Title: PE P-20:0

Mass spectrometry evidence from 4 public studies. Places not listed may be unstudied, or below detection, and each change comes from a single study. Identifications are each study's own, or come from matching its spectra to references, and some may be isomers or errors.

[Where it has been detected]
* cultured cells (Trypanosoma brucei brucei) | 2 studies
* blood plasma (Homo sapiens) | 1 study
* sciatic nerve (Mus musculus) | 1 study
* blood plasma (Rattus norvegicus) | 1 study

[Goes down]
* cultured bloodstream-form Trypanosoma brucei brucei strain 427 cells; MMV688279 (0.5 µM, 5 h) vs DMSO: 1.5x (n=4)
* cultured bloodstream-form Trypanosoma brucei brucei strain 427 cells; MMV688776 (0.5 µM, 5 h) vs DMSO: 1.5x (n=3)
* cultured bloodstream-form Trypanosoma brucei brucei strain 427 cells; MMV689028 (0.5 µM, 5 h) vs DMSO: 1.6x (n=4)
* cultured bloodstream-form Trypanosoma brucei brucei strain 427 cells; MMV689029 (0.5 µM, 5 h) vs DMSO: 1.9x (n=4)